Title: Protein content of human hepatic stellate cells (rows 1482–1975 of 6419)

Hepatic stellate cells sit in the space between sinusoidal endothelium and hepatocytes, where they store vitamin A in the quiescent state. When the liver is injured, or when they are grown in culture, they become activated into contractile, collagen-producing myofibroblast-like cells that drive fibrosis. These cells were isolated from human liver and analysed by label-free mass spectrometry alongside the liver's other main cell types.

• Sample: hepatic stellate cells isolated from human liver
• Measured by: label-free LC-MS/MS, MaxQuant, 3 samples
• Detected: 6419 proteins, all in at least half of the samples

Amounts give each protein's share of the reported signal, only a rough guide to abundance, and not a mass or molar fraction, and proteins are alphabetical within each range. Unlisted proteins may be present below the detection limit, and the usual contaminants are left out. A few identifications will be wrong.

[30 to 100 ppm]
Symbol	Name
ABAT	4-aminobutyrate aminotransferase, mitochondrial
ABCB6	ATP-binding cassette sub-family B member 6
ABCD1	ATP-binding cassette sub-family D member 1
ABHD10	Palmitoyl-protein thioesterase ABHD10, mitochondrial
ABHD12	Lysophosphatidylserine lipase ABHD12
ABI1	Abl interactor 1
ACACA	Acetyl-CoA carboxylase 1
ACADM	Medium-chain specific acyl-CoA dehydrogenase, mitochondrial
ACADSB	Short/branched chain specific acyl-CoA dehydrogenase, mitochondrial
ACIN1	Apoptotic chromatin condensation inducer in the nucleus
ACOT13	Acyl-coenzyme A thioesterase 13
ACOX2	Peroxisomal acyl-coenzyme A oxidase 2
ACP2	Lysosomal acid phosphatase
ACSM1	Acyl-coenzyme A synthetase ACSM1, mitochondrial
ACTB	Actin beta
ACTG2	Actin, gamma-enteric smooth muscle
ADAM9	Disintegrin and metalloproteinase domain-containing protein 9
ADRM1	Proteasomal ubiquitin receptor ADRM1
AFAP1	Actin filament-associated protein 1
AGK	Acylglycerol kinase, mitochondrial
ALCAM	CD166 antigen
ALG1	Chitobiosyldiphosphodolichol beta-mannosyltransferase
ALYREF	THO complex subunit 4
AMPD2	AMP deaminase 2
ANO6	Anoctamin-6
ANXA3	Annexin A3
APEH	Acylamino-acid-releasing enzyme
APLP2	Amyloid beta precursor like protein 2
APOC3	Apolipoprotein C-III
APOOL	MICOS complex subunit MIC27
APRT	Adenine phosphoribosyltransferase
ARMC10	Armadillo repeat-containing protein 10
ARMC9	LisH domain-containing protein ARMC9
ARPC1A	Actin-related protein 2/3 complex subunit 1A
ARRDC1	Arrestin domain-containing protein 1
ASNS	Asparagine synthetase [glutamine-hydrolyzing]
ASS1	Argininosuccinate synthase
ATAD1	Outer mitochondrial transmembrane helix translocase
ATP1B1	Sodium/potassium-transporting ATPase subunit beta-1
ATP2C1	Calcium-transporting ATPase type 2C member 1
ATP5F1D	ATP synthase F(1) complex subunit delta, mitochondrial
ATP6V1D	V-type proton ATPase subunit D
ATP8B1	Phospholipid-transporting ATPase IC
ATXN2	Ataxin-2
ATXN2L	Ataxin-2-like protein
AUP1	Lipid droplet-regulating VLDL assembly factor AUP1
B3GAT3	Galactosylgalactosylxylosylprotein 3-beta-glucuronosyltransferase 3
B4GALT1	Beta-1,4-galactosyltransferase 1
BAG6	Large proline-rich protein BAG6
BAX	Apoptosis regulator BAX
BCAP29	B-cell receptor-associated protein 29
BLVRA	Biliverdin reductase A
BPNT2	Golgi-resident adenosine 3',5'-bisphosphate 3'-phosphatase
BRIX1	Ribosome biogenesis protein BRX1 homolog
BTF3	Transcription factor BTF3
BUB3	Mitotic checkpoint protein BUB3
BZW2	eIF5-mimic protein 1
CACYBP	Calcyclin-binding protein
CAP2	Adenylyl cyclase-associated protein 2
CAPG	Macrophage-capping protein
CARD19	Caspase recruitment domain-containing protein 19
CARM1	Histone-arginine methyltransferase CARM1
CARS2	Probable cysteine--tRNA ligase, mitochondrial
CCN1	CCN family member 1
CCN2	CCN family member 2
CD68	Macrosialin
CD99	CD99 antigen
CDC5L	Cell division cycle 5-like protein
CERS2	Ceramide synthase 2
CHMP2A	Charged multivesicular body protein 2a
CHMP4B	Charged multivesicular body protein 4b
CHTOP	Chromatin target of PRMT1 protein
CISD1	CDGSH iron-sulfur domain-containing protein 1
CLCC1	Chloride channel CLIC-like protein 1
CLPP	ATP-dependent Clp protease proteolytic subunit, mitochondrial
CLPTM1L	Lipid scramblase CLPTM1L
CLPX	ATP-dependent clpX-like chaperone, mitochondrial
CMPK1	UMP-CMP kinase
COA3	Cytochrome c oxidase assembly factor 3 homolog, mitochondrial
COL14A1	Collagen alpha-1(XIV) chain
COL16A1	Collagen alpha-1(XVI) chain
COL18A1	Collagen alpha-1(XVIII) chain
COPG2	Coatomer subunit gamma-2
COPS2	COP9 signalosome complex subunit 2
COPS6	COP9 signalosome complex subunit 6
COPZ1	Coatomer subunit zeta-1
COX6C	Cytochrome c oxidase subunit 6C
COX7A2	Cytochrome c oxidase subunit 7A2, mitochondrial
COX8A	Cytochrome c oxidase subunit 8A, mitochondrial
CPOX	Oxygen-dependent coproporphyrinogen-III oxidase, mitochondrial
CPSF6	Cleavage and polyadenylation specificity factor subunit 6
CPSF7	Cleavage and polyadenylation specificity factor subunit 7
CRAT	Carnitine O-acetyltransferase
CRK	Adapter molecule crk
CSNK2A1/CSNK2A3	Casein kinase II subunit alpha
CTBP1	C-terminal-binding protein 1
CTSC	Dipeptidyl peptidase 1
CTSZ	Cathepsin Z
CUL3	Cullin-3
CUL4B	Cullin-4B
CYB5A	Cytochrome b5
CYC1	Cytochrome c1, heme protein, mitochondrial
CYP1B1	Cytochrome P450 1B1
CYP20A1	Cytochrome P450 20A1
CYP27A1	Sterol 26-hydroxylase, mitochondrial
DAZAP1	DAZ-associated protein 1
DCTN3	Dynactin subunit 3
DCXR	L-xylulose reductase
DDR2	Discoidin domain-containing receptor 2
DDX18	ATP-dependent RNA helicase DDX18
DDX19A	ATP-dependent RNA helicase DDX19A
DDX23	Probable ATP-dependent RNA helicase DDX23
DDX27	Probable ATP-dependent RNA helicase DDX27
DEK	Protein DEK
DHRS4	Dehydrogenase/reductase SDR family member 4
DHRS7B	Dehydrogenase/reductase SDR family member 7B
DHX29	ATP-dependent RNA helicase DHX29
DHX30	ATP-dependent RNA helicase DHX30
DLG1	Disks large homolog 1
DNAJA1	DnaJ homolog subfamily A member 1
DNAJB2	DnaJ homolog subfamily B member 2
DNAJC1	DnaJ homolog subfamily C member 1
DNMT1	DNA (cytosine-5)-methyltransferase 1
DNPEP	Aspartyl aminopeptidase
DOCK11	Dedicator of cytokinesis protein 11
DPP3	Dipeptidyl peptidase 3
DTYMK	Thymidylate kinase
DYNLRB1	Dynein light chain roadblock-type 1
EBP	3-beta-hydroxysteroid-Delta(8),Delta(7)-isomerase
ECM1	Extracellular matrix protein 1
EDF1	Endothelial differentiation-related factor 1
EFEMP1	EGF-containing fibulin-like extracellular matrix protein 1
EFHD2	EF-hand domain-containing protein D2
EIF2AK2	Interferon-induced, double-stranded RNA-activated protein kinase
EIF2B1	Translation initiation factor eIF2B subunit alpha
EIF3G	Eukaryotic translation initiation factor 3 subunit G
EIF3H	Eukaryotic translation initiation factor 3 subunit H
EIF3J	Eukaryotic translation initiation factor 3 subunit J
EIF3M	Eukaryotic translation initiation factor 3 subunit M
EIF4G3	Eukaryotic translation initiation factor 4 gamma 3
EMC2	ER membrane protein complex subunit 2
EMC3	ER membrane protein complex subunit 3
EMILIN1	EMILIN-1
EML4	Echinoderm microtubule-associated protein-like 4
EOGT	EGF domain-specific O-linked N-acetylglucosamine transferase
EPB41L3	Band 4.1-like protein 3
EPDR1	Mammalian ependymin-related protein 1
EPG5	Ectopic P granules protein 5 homolog
EPPK1	Epiplakin
ERMP1	Endoplasmic reticulum metallopeptidase 1
EXOC5	Exocyst complex component 5
EXOC7	Exocyst complex component 7
FABP5	Fatty acid-binding protein 5
FADS2	Acyl-CoA 6-desaturase
FAHD1	Oxaloacetate tautomerase FAHD1, mitochondrial
FDPS	Farnesyl pyrophosphate synthase
FECH	Ferrochelatase, mitochondrial
FKBP15	FK506-binding protein 15
FOCAD	Focadhesin
FUNDC2	FUN14 domain-containing protein 2
G6PC3	Glucose-6-phosphatase 3
GALNT1	Polypeptide N-acetylgalactosaminyltransferase 1
GAPVD1	GTPase-activating protein and VPS9 domain-containing protein 1
GATM	Glycine amidinotransferase, mitochondrial
GBP1	Guanylate-binding protein 1
GFM1	Elongation factor G, mitochondrial
GFPT2	Glutamine--fructose-6-phosphate aminotransferase [isomerizing] 2
GGCX	Vitamin K-dependent gamma-carboxylase
GHITM	Growth hormone-inducible transmembrane protein
GJA1	Gap junction alpha-1 protein
GLRX	Glutaredoxin-1
GLRX3	Glutaredoxin-3
GMPPA	Mannose-1-phosphate guanylyltransferase regulatory subunit alpha
GMPS	GMP synthase [glutamine-hydrolyzing]
GNAQ	Guanine nucleotide-binding protein G(q) subunit alpha
GNB4	Guanine nucleotide-binding protein subunit beta-4
GNG5	Guanine nucleotide-binding protein G(I)/G(S)/G(O) subunit gamma-5
GNL3	Guanine nucleotide-binding protein-like 3
GOLT1B	Vesicle transport protein GOT1B
GOT1	Aspartate aminotransferase, cytoplasmic
GPAA1	GPI-anchor transamidase component GPAA1
GPS1	COP9 signalosome complex subunit 1
GRINA	Protein lifeguard 1
GRSF1	G-rich sequence factor 1
GYS1	Glycogen [starch] synthase, muscle
H1-0	Histone H1.0
H1-2	Histone H1.2
H2AZ1/H2AZ2	Histone H2A.Z
HCFC1	Host cell factor 1
HDAC1	Histone deacetylase 1
HEATR1	HEAT repeat-containing protein 1
HEBP1	Heme-binding protein 1
HECTD1	E3 ubiquitin-protein ligase HECTD1
HIBCH	3-hydroxyisobutyryl-CoA hydrolase, mitochondrial
HMOX2	Heme oxygenase 2
HOOK3	Protein Hook homolog 3
HS2ST1	Heparan sulfate 2-O-sulfotransferase 1
HSD17B11	Estradiol 17-beta-dehydrogenase 11
HSP90AB2P	Putative heat shock protein HSP 90-beta 2
HSPA2	Heat shock-related 70 kDa protein 2
HSPB8	Heat shock protein beta-8
HTATIP2	Protein HTATIP2
HTRA2	Serine protease HTRA2, mitochondrial
IDE	Insulin-degrading enzyme
IDH3B	Isocitrate dehydrogenase [NAD] subunit beta, mitochondrial
IGF2BP2	Insulin-like growth factor 2 mRNA-binding protein 2
IL6ST	Interleukin-6 receptor subunit beta
IPO4	Importin-4
IRGQ	Immunity-related GTPase family Q protein
ITGA4	Integrin alpha-4
ITGA7	Integrin alpha-7
ITPR1	Inositol 1,4,5-trisphosphate-gated calcium channel ITPR1
ITPR2	Inositol 1,4,5-trisphosphate-gated calcium channel ITPR2
ITPRIP	Inositol 1,4,5-trisphosphate receptor-interacting protein
ITSN1	Intersectin-1
JAK1	Tyrosine-protein kinase JAK1
KANK2	KN motif and ankyrin repeat domain-containing protein 2
KIAA2013	Uncharacterized protein KIAA2013
KPNA2	Importin subunit alpha-1
KPNA4	Importin subunit alpha-3
KPNA6	Importin subunit alpha-7
LIN7C	Protein lin-7 homolog C
LMCD1	LIM and cysteine-rich domains protein 1
LPCAT3	Lysophospholipid acyltransferase 5
LRRC32	Transforming growth factor beta activator LRRC32
LRRFIP2	Leucine-rich repeat flightless-interacting protein 2
LTBP2	Latent-transforming growth factor beta-binding protein 2
M6PR	Cation-dependent mannose-6-phosphate receptor
MAGOHB/MAGOH	Protein mago nashi homolog 2
MAN1B1	Endoplasmic reticulum mannosyl-oligosaccharide 1,2-alpha-mannosidase
MAOA	Amine oxidase [flavin-containing] A
MAP2K2	Dual specificity mitogen-activated protein kinase kinase 2
MAP7D1	MAP7 domain-containing protein 1
MARCHF5	E3 ubiquitin-protein ligase MARCHF5
MARVELD1	MARVEL domain-containing protein 1
MAT2A	S-adenosylmethionine synthase isoform type-2
MAVS	Mitochondrial antiviral-signaling protein
MBNL1	Muscleblind-like protein 1
MCCC2	Methylcrotonoyl-CoA carboxylase beta chain, mitochondrial
MCFD2	Multiple coagulation factor deficiency protein 2
MCOLN1	Mucolipin-1
MCTS1	Malignant T-cell-amplified sequence 1
MELTF	Melanotransferrin
MEST	Mesoderm-specific transcript homolog protein
MFF	Mitochondrial fission factor
MICAL1	[F-actin]-monooxygenase MICAL1
MMS19	MMS19 nucleotide excision repair protein homolog
MMUT	Methylmalonyl-CoA mutase, mitochondrial
MON2	Protein MON2 homolog
MOV10	Helicase MOV-10
MPC1	Mitochondrial pyruvate carrier 1
MPDU1	Mannose-P-dolichol utilization defect 1 protein
MRPL38	Large ribosomal subunit protein mL38
MRPL43	Large ribosomal subunit protein mL43
MRPS7	Small ribosomal subunit protein uS7m
MT-ATP6	ATP synthase F(0) complex subunit a
MT-CYB	Cytochrome b
MT-ND1	NADH-ubiquinone oxidoreductase chain 1
MT-ND5	NADH-ubiquinone oxidoreductase chain 5
MTHFD2	Bifunctional methylenetetrahydrofolate dehydrogenase/cyclohydrolase, mitochondrial
MTX2	Metaxin-2
MYO1E	Unconventional myosin-Ie
MYO9B	Unconventional myosin-IXb
NADK2	NAD kinase 2, mitochondrial
NAE1	NEDD8-activating enzyme E1 regulatory subunit
NAGLU	Alpha-N-acetylglucosaminidase
NANS	N-acetylneuraminate-9-phosphate synthase
NAPG	Gamma-soluble NSF attachment protein
NCBP1	Nuclear cap-binding protein subunit 1
NCDN	Neurochondrin
NDUFA10	NADH dehydrogenase [ubiquinone] 1 alpha subcomplex subunit 10, mitochondrial
NDUFA13	NADH dehydrogenase [ubiquinone] 1 alpha subcomplex subunit 13
NDUFA2	NADH dehydrogenase [ubiquinone] 1 alpha subcomplex subunit 2
NDUFA5	NADH dehydrogenase [ubiquinone] 1 alpha subcomplex subunit 5
NDUFA6	NADH dehydrogenase [ubiquinone] 1 alpha subcomplex subunit 6
NDUFA7	NADH dehydrogenase [ubiquinone] 1 alpha subcomplex subunit 7
NDUFA8	NADH dehydrogenase [ubiquinone] 1 alpha subcomplex subunit 8
NDUFS7	NADH dehydrogenase [ubiquinone] iron-sulfur protein 7, mitochondrial
NDUFV3	NADH dehydrogenase [ubiquinone] flavoprotein 3, mitochondrial
NECAP2	Adaptin ear-binding coat-associated protein 2
NEK7	Serine/threonine-protein kinase Nek7
NEU1	Sialidase-1
NFKB2	Nuclear factor NF-kappa-B p100 subunit
NIPSNAP2	Protein NipSnap homolog 2
NME1	Nucleoside diphosphate kinase A
NMT1	Glycylpeptide N-tetradecanoyltransferase 1
NRAS	GTPase NRas
NSFL1C	NSFL1 cofactor p47
NSUN2	RNA cytosine C(5)-methyltransferase NSUN2
NT5DC2	5'-nucleotidase domain-containing protein 2
NUP107	Nuclear pore complex protein Nup107
NUP133	Nuclear pore complex protein Nup133
NUTF2	Nuclear transport factor 2
ORMDL2	ORM1-like protein 2
OTUB1	Ubiquitin thioesterase OTUB1
OXA1L	Mitochondrial inner membrane protein OXA1L
OXCT1	Succinyl-CoA:3-ketoacid coenzyme A transferase 1, mitochondrial
OXSR1	Serine/threonine-protein kinase OSR1
P2RX4	P2X purinoceptor 4
P3H4	Endoplasmic reticulum protein SC65
PACS1	Phosphofurin acidic cluster sorting protein 1
PAK2	Serine/threonine-protein kinase PAK 2
PARP4	Protein mono-ADP-ribosyltransferase PARP4
PAWR	PRKC apoptosis WT1 regulator protein
PCOLCE	Procollagen C-endopeptidase enhancer 1
PDAP1	28 kDa heat- and acid-stable phosphoprotein
PDGFRA	Platelet-derived growth factor receptor alpha
PDXK	Pyridoxal kinase
PEA15	Astrocytic phosphoprotein PEA-15
PES1	Pescadillo homolog
PFDN2	Prefoldin subunit 2
PFN2	Profilin-2
PGAM5	Serine/threonine-protein phosphatase PGAM5, mitochondrial
PGM3	Phosphoacetylglucosamine mutase
PIGT	GPI-anchor transamidase component PIGT
PLA2G4A	Cytosolic phospholipase A2
PLAA	Phospholipase A-2-activating protein
PNPT1	Polyribonucleotide nucleotidyltransferase 1, mitochondrial
POGLUT3	Protein O-glucosyltransferase 3
POLDIP2	Polymerase delta-interacting protein 2
PPIF	Peptidyl-prolyl cis-trans isomerase F, mitochondrial
PPOX	Protoporphyrinogen oxidase
PPP1R12C	Protein phosphatase 1 regulatory subunit 12C
PPP3CA	Protein phosphatase 3 catalytic subunit alpha
PPT1	Palmitoyl-protein thioesterase 1
PRCP	Lysosomal Pro-X carboxypeptidase
PRKAG1	5'-AMP-activated protein kinase subunit gamma-1
PRKCA	Protein kinase C alpha type
PRNP	Major prion protein
PRPF4	U4/U6 small nuclear ribonucleoprotein Prp4
PRPF40A	Pre-mRNA-processing factor 40 homolog A
PRPF6	Pre-mRNA-processing factor 6
PSMB6	Proteasome subunit beta type-6
PSPH	Phosphoserine phosphatase
PTGES	Prostaglandin E synthase
PTGES3	Prostaglandin E synthase 3
PTGR1	Prostaglandin reductase 1
PTK7	Inactive tyrosine-protein kinase 7
PTMA	Prothymosin alpha
PTPN23	Tyrosine-protein phosphatase non-receptor type 23
PTRH2	Peptidyl-tRNA hydrolase 2, mitochondrial
PTTG1IP	Pituitary tumor-transforming gene 1 protein-interacting protein
PUM3	Pumilio homolog 3
PURA	Transcriptional activator protein Pur-alpha
PVR	Poliovirus receptor
QKI	KH domain-containing RNA-binding protein QKI
QPCTL	Glutaminyl-peptide cyclotransferase-like protein
RAB11FIP5	Rab11 family-interacting protein 5
RAB3GAP1	Rab3 GTPase-activating protein catalytic subunit
RABAC1	Prenylated Rab acceptor protein 1
RABGAP1	Rab GTPase-activating protein 1
RAC1	Ras-related C3 botulinum toxin substrate 1
RALB	Ras-related protein Ral-B
RALGAPB	Ral GTPase-activating protein subunit beta
RANBP1	Ran-specific GTPase-activating protein
RANGAP1	Ran GTPase-activating protein 1
RAPH1	Ras-associated and pleckstrin homology domains-containing protein 1
RBBP7	Histone-binding protein RBBP7
RBM3	RNA-binding protein 3
RBM39	RNA-binding protein 39
RBM8A	RNA-binding protein 8A
RCC2	Protein RCC2
RCN2	Reticulocalbin-2
RDH10	Retinol dehydrogenase 10
RDX	Radixin
RETREG3	Reticulophagy regulator 3
REXO2	Oligoribonuclease, mitochondrial
RLIG1	RNA ligase 1
RPL36AL/RPL36A	Ribosomal protein eL42-like
RPL39/RPL39P5	Large ribosomal subunit protein eL39
RPS6KA3	Ribosomal protein S6 kinase alpha-3
RRP9	U3 small nucleolar RNA-interacting protein 2
RRS1	Ribosome biogenesis regulatory protein homolog
SAFB2	Scaffold attachment factor B2
SART3	Spliceosome associated factor 3, U4/U6 recycling protein
SCAMP3	Secretory carrier-associated membrane protein 3
SCRN1	Secernin-1
SCYL1	N-terminal kinase-like protein
SEC16A	Protein transport protein Sec16A
SELENOF	Selenoprotein F
SEPTIN10	Septin-10
SERPINB2	Plasminogen activator inhibitor 2
SF1	Splicing factor 1
SF3A3	Splicing factor 3A subunit 3
SGCD	Delta-sarcoglycan
SGPL1	Sphingosine-1-phosphate lyase 1
SGSH	N-sulphoglucosamine sulphohydrolase
SH3KBP1	SH3 domain-containing kinase-binding protein 1
SIRPA/SIRPB1	Tyrosine-protein phosphatase non-receptor type substrate 1
SKIC2	Superkiller complex protein 2
SKIC3	Superkiller complex protein 3
SKP1	S-phase kinase-associated protein 1
SLC12A2	Solute carrier family 12 member 2
SLC12A7	Solute carrier family 12 member 7
SLC17A5	Sialin
SLC25A12	Electrogenic aspartate/glutamate antiporter SLC25A12, mitochondrial
SLC2A1	Solute carrier family 2, facilitated glucose transporter member 1
SLC33A1	Acetyl-coenzyme A transporter 1
SLC35E1	Solute carrier family 35 member E1
SLC38A7	Sodium-coupled neutral amino acid transporter 7
SLC39A14	Metal cation symporter ZIP14
SLC7A1	High affinity cationic amino acid transporter 1
SLFN5	Schlafen family member 5
SLK	STE20-like serine/threonine-protein kinase
SLTM	SAFB-like transcription modulator
SMARCA5	SWI/SNF-related matrix-associated actin-dependent regulator of chromatin subfamily A member 5
SMARCC2	SWI/SNF complex subunit SMARCC2
SMC1A	Structural maintenance of chromosomes protein 1A
SMTN	Smoothelin
SMU1	WD40 repeat-containing protein SMU1
SNAP23	Synaptosomal-associated protein 23
SNRNP40	U5 small nuclear ribonucleoprotein 40 kDa protein
SNRPF	Small nuclear ribonucleoprotein F
SNU13	NHP2-like protein 1
SNX6	Sorting nexin-6
SNX9	Sorting nexin-9
SOAT1	Sterol O-acyltransferase 1
SORBS3	Vinexin
SPCS1	Signal peptidase complex subunit 1
SPPL2A	Signal peptide peptidase-like 2A
SRP14	Signal recognition particle 14 kDa protein
SRP54	Signal recognition particle subunit SRP54
SRRM1	Serine/arginine repetitive matrix protein 1
SRRT	Serrate RNA effector molecule homolog
SRSF6	Serine/arginine-rich splicing factor 6
SSRP1	FACT complex subunit SSRP1
STAU1	Double-stranded RNA-binding protein Staufen homolog 1
STRBP	Spermatid perinuclear RNA-binding protein
SUMF2	Inactive C-alpha-formylglycine-generating enzyme 2
SUMO2/SUMO3/SUMO4	Small ubiquitin-related modifier 2
SUPT16H	FACT complex subunit SPT16
SVIL	Supervillin
SYNGR2	Synaptogyrin-2
SYNM	Synemin
SYNPO	Synaptopodin
SYNPO2L	Synaptopodin 2-like protein
SYVN1	E3 ubiquitin-protein ligase synoviolin
TANC1	Protein TANC1
TAX1BP3	Tax1-binding protein 3
TBCB	Tubulin-folding cofactor B
TEX10	Testis-expressed protein 10
TM9SF1	Transmembrane 9 superfamily member 1
TMCO1	Calcium load-activated calcium channel
TMED3	Transmembrane emp24 domain-containing protein 3
TMEM147	BOS complex subunit TMEM147
TMEM14C	Transmembrane protein 14C
TMEM168	Transmembrane protein 168
TMEM208	Transmembrane protein 208
TMEM258	Dolichyl-diphosphooligosaccharide--protein glycosyltransferase subunit TMEM258
TMEM263	Transmembrane protein 263
TMEM59	Transmembrane protein 59
TMX2	Thioredoxin-related transmembrane protein 2
TOMM40	Mitochondrial import receptor subunit TOM40 homolog
TOMM5	Mitochondrial import receptor subunit TOM5 homolog
TOP2B	DNA topoisomerase 2-beta
TOR4A	Torsin-4A
TP53I3	Quinone oxidoreductase PIG3
TRA2B	Transformer-2 protein homolog beta
TRIM4	E3 ubiquitin-protein ligase TRIM4
TRIO	Triple functional domain protein
TRIP12	E3 ubiquitin-protein ligase TRIP12
TRPM4	Transient receptor potential cation channel subfamily M member 4
TSFM	Elongation factor Ts, mitochondrial
TSG101	Tumor susceptibility gene 101 protein
TXNL1	Thioredoxin-like protein 1
U2SURP	U2 snRNP-associated SURP motif-containing protein
UAP1	UDP-N-acetylhexosamine pyrophosphorylase
UBA2	SUMO-activating enzyme subunit 2
UBA6	Ubiquitin-like modifier-activating enzyme 6
UBAP2L	Ubiquitin-associated protein 2-like
UBE2D3/UBE2D2	Ubiquitin-conjugating enzyme E2 D3
UBE2I	SUMO-conjugating enzyme UBC9
UBXN4	UBX domain-containing protein 4
UFSP2	Ufm1-specific protease 2
UNC45A	Protein unc-45 homolog A
UQCR10	Cytochrome b-c1 complex subunit 9
UQCRQ	Cytochrome b-c1 complex subunit 8
USP7	Ubiquitin carboxyl-terminal hydrolase 7
VCAN	Versican core protein
VPS16	Vacuolar protein sorting-associated protein 16 homolog
VPS33A	Vacuolar protein sorting-associated protein 33A
VPS45	Vacuolar protein sorting-associated protein 45
VTI1B	Vesicle transport through interaction with t-SNAREs homolog 1B
WASHC2A	WASH complex subunit 2A
WASHC4	WASH complex subunit 4
WDR43	WD repeat-containing protein 43
WFS1	Wolframin
WLS	Protein wntless homolog
XPO7	Exportin-7
YIPF5	Protein YIPF5
YTHDF2	YTH domain-containing family protein 2
ZC3HAV1	Zinc finger CCCH-type antiviral protein 1
ZFR	Zinc finger RNA-binding protein
ZW10	Centromere/kinetochore protein zw10 homolog